== Solute carrier family 25 member 1 (SLC25A1) in Canis lupus [F1P808] ==

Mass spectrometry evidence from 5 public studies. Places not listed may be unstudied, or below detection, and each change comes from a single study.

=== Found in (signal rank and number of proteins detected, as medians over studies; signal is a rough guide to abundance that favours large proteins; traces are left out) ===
- mammary tumor  no. 750 of 2000 (1 study)
- MDCK cells (Canis lupus familiaris with Influenza A virus)  no. 820 of 1300 (1 study)
- SI-6 cells (Canis lupus familiaris with Influenza A virus)  no. 850 of 1300 (1 study)
- endothelial colony-forming cells  no. 2300 of 7200 (1 study)

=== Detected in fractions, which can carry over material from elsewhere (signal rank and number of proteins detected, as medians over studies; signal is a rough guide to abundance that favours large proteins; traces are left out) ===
- distal colon, mucus  no. 760 of 3600 (1 study)

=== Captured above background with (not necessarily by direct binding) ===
- claudin 1 pull-down vs GFP alone, in anti-GFP pull-downs from MDCK-C7 cells expressing tagged human claudins or GFP: 4.4-fold (n=4)
- claudin 10b pull-down vs GFP alone, in anti-GFP pull-downs from MDCK-C7 cells expressing tagged human claudins or GFP: 3.5-fold (n=4)
- claudin 12 pull-down vs GFP alone, in anti-GFP pull-downs from MDCK-C7 cells expressing tagged human claudins or GFP: 2.5-fold (n=4)
- claudin 14 pull-down vs GFP alone, in anti-GFP pull-downs from MDCK-C7 cells expressing tagged human claudins or GFP: 4.4-fold (n=4); this study has 8 more such comparisons